Proteome of cryopreserved peripheral blood mononuclear cells from human chronic lymphocytic leukaemia patients (rows 1–430 of 5162)

Chronic lymphocytic leukaemia (CLL) is a cancer of CD5-positive B lymphocytes, and in patients' blood the mononuclear cell fraction is usually dominated by the leukaemic B cells. Mononuclear cells were isolated from venous blood by density centrifugation, cryopreserved, then thawed and rested before lysis and digestion. The patients included cases with unmutated and with mutated immunoglobulin heavy-chain variable (IGHV) genes, a distinction linked to a more and a less aggressive clinical course respectively. Proteins were quantified by label-free data-independent acquisition (SWATH-MS) against a CLL-specific spectral library.

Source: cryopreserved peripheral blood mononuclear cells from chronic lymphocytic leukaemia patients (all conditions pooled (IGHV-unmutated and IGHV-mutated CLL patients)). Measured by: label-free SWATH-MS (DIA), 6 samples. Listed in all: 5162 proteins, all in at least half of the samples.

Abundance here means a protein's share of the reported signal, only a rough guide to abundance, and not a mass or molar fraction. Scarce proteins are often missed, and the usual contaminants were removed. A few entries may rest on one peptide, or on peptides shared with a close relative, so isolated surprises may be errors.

VIM: 0.94%; ATP5F1A: 0.88%; HNRNPM: 0.83%; HSPD1: 0.82%; CORO1A: 0.78%; ATP5F1B: 0.61%; ARHGDIB: 0.57%; LMNB1: 0.52%; EEF2: 0.46%; NCL: 0.45%; MDH2: 0.42%; PFN1: 0.42%; DHX9: 0.41%; EEF1A1: 0.4%; PKM: 0.4%; PDIA3: 0.39%; LMNB2: 0.39%; PGK1: 0.38%; LTA4H: 0.37%; HADHA: 0.35%; MT-CO2: 0.34%; XRCC5: 0.34%; FLNA: 0.34%; HSPA9: 0.33%; HNRNPK: 0.33%; TUFM: 0.33%; UBA1: 0.33%; PTPRC: 0.32%.
ANXA6: 0.32%; NPM1: 0.31%; LCP1: 0.31%; TPI1: 0.31%; VCP: 0.3%; PHB1: 0.3%; TALDO1: 0.3%; ENO1: 0.29%; HSPA5: 0.29%; HSD17B10: 0.28%; CCT3: 0.27%; CS: 0.27%; ACLY: 0.27%; ESYT1: 0.26%; PHB2: 0.26%; PARP1: 0.26%; HADHB: 0.26%; KHSRP: 0.25%; MYH9: 0.25%; ILF2: 0.24%; ALDOA: 0.24%; ACTR3: 0.23%; PRKDC: 0.23%; NNT: 0.23%; HSPE1: 0.23%; PSME1: 0.23%; HNRNPA2B1: 0.22%; HSPA8: 0.22%.
CLTC: 0.21%; CNDP2: 0.2%; SHMT2: 0.2%; HSP90B1: 0.2%; GANAB: 0.2%; PTPN6: 0.19%; DLST: 0.19%; DLAT: 0.19%; TLN1: 0.18%; HSP90AB1: 0.18%; PDCD4: 0.18%; VDAC2: 0.18%; ACO2: 0.18%; ALDH9A1: 0.18%; NUP210: 0.18%; ACAA2: 0.18%; ANXA11: 0.17%; CCT8: 0.17%; PDIA6: 0.17%; SF3B3: 0.17%; AHCY: 0.17%; ATIC: 0.17%; HK1: 0.17%; PRDX6: 0.17%; SPTAN1: 0.17%; NDUFS1: 0.17%; NONO: 0.17%; KPNB1: 0.17%.
IQGAP1: 0.17%; TCP1: 0.16%; GLUD1: 0.16%; TKT: 0.16%; AHNAK: 0.16%; RNH1: 0.16%; CCAR2: 0.16%; PARK7: 0.16%; CAND1: 0.16%; RPLP2: 0.16%; NSF: 0.16%; WDR1: 0.16%; TMSB4X: 0.16%; ATP2A3: 0.16%; PEBP1: 0.16%; UBE2N: 0.15%; ETFB: 0.15%; MSN: 0.15%; GOT2: 0.15%; SFPQ: 0.15%; HCFC1: 0.15%; HSPA1B: 0.15%; RANBP2: 0.15%; OFD1: 0.15%; SRSF1: 0.15%; AK2: 0.15%; DDX17: 0.14%; ACAT1: 0.14%.
ECH1: 0.14%; EEF1D: 0.14%; ARPC5: 0.14%; TPR: 0.14%; SPTBN1: 0.14%; HNRNPUL2: 0.14%; HNRNPL: 0.14%; ATP5MG: 0.14%; RAB5C: 0.14%; YWHAZ: 0.14%; ILF3: 0.14%; TMEM109: 0.14%; PDIA4: 0.13%; HNRNPU: 0.13%; EFTUD2: 0.13%; ETFA: 0.13%; VDAC1: 0.13%; NPEPPS: 0.13%; RPSA: 0.13%; DECR1: 0.13%; NDUFA4: 0.13%; NUMA1: 0.13%; SSBP1: 0.13%; SRRT: 0.13%; ATP5PO: 0.12%; CKAP4: 0.12%; CAPZB: 0.12%; AIFM1: 0.12%.
IDH3A: 0.12%; MATR3: 0.12%; DDX1: 0.12%; SNRNP200: 0.12%; SMCHD1: 0.12%; SEPTIN9: 0.12%; PRPF8: 0.12%; YWHAE: 0.12%; PRDX1: 0.12%; COPA: 0.12%; GNAI2: 0.12%; RUVBL2: 0.12%; CCT6A: 0.12%; PTBP1: 0.12%; PRDX5: 0.12%; RUVBL1: 0.11%; DHX15: 0.11%; NAGK: 0.11%; COX7A2: 0.11%; HSD17B4: 0.11%; AKR1A1: 0.11%; DOCK2: 0.11%; HSPA4: 0.11%; PSMB9: 0.11%; HCLS1: 0.11%; GSR: 0.11%; SERPINB9: 0.11%; SUCLG2: 0.11%.
PCBP2: 0.11%; PLEC: 0.11%; CSK: 0.11%; PTMA: 0.11%; LASP1: 0.11%; P4HB: 0.11%; HLA-DRA: 0.11%; LONP1: 0.11%; TAGLN2: 0.11%; CCT4: 0.11%; LDHA: 0.11%; ACADM: 0.11%; FUBP1: 0.11%; SND1: 0.11%; RALY: 0.11%; ARPC2: 0.1%; GLOD4: 0.1%; CYB5R3: 0.1%; PDHB: 0.1%; PSMA7: 0.1%; RPN1: 0.1%; CLIC1: 0.1%; CCAR1: 0.1%; IMMT: 0.1%; EIF3A: 0.1%; PGM2: 0.1%; DDB1: 0.1%; MACROH2A1: 0.1%.
YWHAB: 0.1%; PLCG2: 0.1%; LNPEP: 0.1%; APRT: 0.099%; RPL12: 0.099%; TRIM28: 0.099%; USP7: 0.098%; THRAP3: 0.098%; PDCD6IP: 0.098%; SOD1: 0.098%; VDAC3: 0.098%; RPS3: 0.098%; SNRPA1: 0.098%; MDH1: 0.098%; EZR: 0.097%; ALDH5A1: 0.097%; RBM14: 0.097%; SF3B1: 0.096%; CCT5: 0.096%; ARPC4: 0.095%; UQCRC2: 0.094%; RPA1: 0.094%; TUBA4A: 0.093%; RECQL: 0.093%; CCT2: 0.092%; GATD3: 0.092%; PGAM1: 0.092%; SART3: 0.092%.
RAN: 0.091%; PSMC3: 0.091%; SLC25A5: 0.091%; HNRNPR: 0.091%; ICAM3: 0.09%; ANXA2: 0.09%; SF3A1: 0.09%; ELAVL1: 0.09%; CAPN1: 0.09%; IARS2: 0.09%; PCK2: 0.09%; VARS1: 0.089%; GRB2: 0.089%; MCM3: 0.089%; OGDH: 0.089%; CAP1: 0.088%; ARHGAP25: 0.088%; RAD50: 0.087%; SMC1A: 0.087%; DARS1: 0.086%; LRPPRC: 0.086%; UGP2: 0.085%; PRPF19: 0.085%; UGGT1: 0.085%; MOGS: 0.083%; PRPF6: 0.082%; ZCCHC8: 0.082%; GAPDH: 0.082%.
GDI2: 0.082%; CALR: 0.082%; SLC25A12: 0.082%; STAT1: 0.082%; ATP5PD: 0.082%; CRYZ: 0.081%; NUP93: 0.081%; DDX46: 0.081%; SF3B2: 0.08%; ACADVL: 0.08%; COX6B1: 0.08%; POLR2B: 0.078%; VPS35: 0.078%; MVP: 0.078%; SMC3: 0.078%; RAB7A: 0.078%; PA2G4: 0.078%; RPS2: 0.077%; EIF3L: 0.077%; U2AF1: 0.077%; HNRNPH1: 0.076%; DDX42: 0.076%; DDX5: 0.076%; RTCB: 0.076%; ARPC1B: 0.076%; SDHA: 0.076%; PSMC6: 0.076%; CAT: 0.075%.
COX4I1: 0.075%; NSFL1C: 0.075%; TCOF1: 0.075%; ACIN1: 0.074%; GDI1: 0.074%; GRHPR: 0.074%; RPS27A: 0.074%; HNRNPF: 0.073%; ATM: 0.073%; EPRS1: 0.073%; PDLIM1: 0.073%; WDFY4: 0.073%; PABPC1: 0.072%; GTF2I: 0.072%; SRRM2: 0.072%; BUB3: 0.072%; MPO: 0.072%; POTEF: 0.071%; G6PD: 0.071%; SON: 0.071%; PUF60: 0.071%; SNU13: 0.071%; GPD2: 0.071%; SYPL1: 0.071%; HSP90AA1: 0.071%; SAFB: 0.07%; PPIB: 0.07%; PDCD10: 0.07%.
SYK: 0.07%; HNRNPA3: 0.07%; SAE1: 0.07%; INPP5D: 0.07%; CAMK2D: 0.07%; DYNC1H1: 0.069%; SQOR: 0.069%; TMT1A: 0.069%; DEK: 0.068%; RPS28: 0.068%; OXCT1: 0.068%; ADAR: 0.068%; COPB2: 0.068%; HNRNPD: 0.067%; PSMB1: 0.067%; PABPN1: 0.067%; CAPG: 0.067%; DDX6: 0.067%; SEPTIN7: 0.066%; STK4: 0.066%; API5: 0.066%; FARSB: 0.066%; PRKCSH: 0.066%; WIPF1: 0.066%; DNM2: 0.066%; DGKA: 0.065%; NUP98: 0.065%; EIF5A: 0.065%.
ERP29: 0.065%; TOP2B: 0.065%; ALDH6A1: 0.064%; ANXA5: 0.064%; CPSF7: 0.063%; NUP155: 0.063%; HP1BP3: 0.063%; POLR2A: 0.063%; S100A11: 0.063%; IRAG2: 0.063%; NOP56: 0.063%; SNRNP70: 0.063%; VCL: 0.063%; CDC42: 0.063%; UQCRC1: 0.063%; CAD: 0.062%; MCCC1: 0.062%; LSM3: 0.062%; OPA1: 0.062%; PSMC2: 0.062%; ARCN1: 0.062%; MTREX: 0.062%; PPP2R1A: 0.062%; TCERG1: 0.061%; APEX1: 0.061%; LMNA: 0.061%; INIP: 0.061%; PLEKHA2: 0.06%.
NDUFV2: 0.06%; NSUN2: 0.06%; PPIA: 0.06%; ARPC5L: 0.06%; ECHS1: 0.059%; SMARCA5: 0.059%; ACTC1: 0.059%; NCOA5: 0.059%; GSTO1: 0.059%; PDPR: 0.059%; COPB1: 0.059%; ALOX5AP: 0.059%; HNRNPUL1: 0.059%; LDHB: 0.059%; SEPTIN1: 0.059%; ARHGDIA: 0.059%; CHD4: 0.058%; PSMA4: 0.058%; SUPT16H: 0.058%; FLOT2: 0.058%; PGD: 0.058%; LYN: 0.058%; EIF2S1: 0.058%; ATP5F1C: 0.058%; IMPDH2: 0.057%; MCM5: 0.057%; PSMD2: 0.057%; SRSF9: 0.057%.
RPS5: 0.057%; UBA6: 0.057%; AFG3L2: 0.057%; DDOST: 0.056%; PSMA1: 0.056%; AGL: 0.056%; PELP1: 0.056%; NUP133: 0.056%; ARHGAP45: 0.056%; DOCK8: 0.056%; PRKCB: 0.055%; IPO5: 0.055%; NAPA: 0.055%; EFHD2: 0.055%; ERAP1: 0.055%; U2AF2: 0.055%; LYPLA1: 0.055%; H2AZ2: 0.055%; NUDT21: 0.054%; PAICS: 0.054%; ARHGEF1: 0.054%; PFKP: 0.054%; TXNDC5: 0.054%; PGLS: 0.054%; CPSF1: 0.053%; EIF3E: 0.053%; AP3B1: 0.053%; KHDRBS1: 0.053%.
UBR5: 0.053%; DNPEP: 0.052%; NDUFV1: 0.052%; ALDH18A1: 0.052%; MTHFD1: 0.052%; BAX: 0.052%; CSE1L: 0.052%; CDC5L: 0.052%; HYOU1: 0.052%; PSMA6: 0.052%.

Leukocyte cytoskeletal and signalling proteins rank high, including vimentin, coronin-1A, the haematopoietic Rho GDP-dissociation inhibitor ARHGDIB, plastin-2 and the pan-leukocyte phosphatase CD45 (PTPRC). Mitochondrial proteins are also prominent: ATP synthase subunits, HSP60, mortalin, malate dehydrogenase and the trifunctional enzyme. Nuclear lamins B1 and B2 and RNA-binding proteins such as hnRNP M and nucleolin are near the top as well, which fits small lymphocytes with a large nucleus relative to their cytoplasm.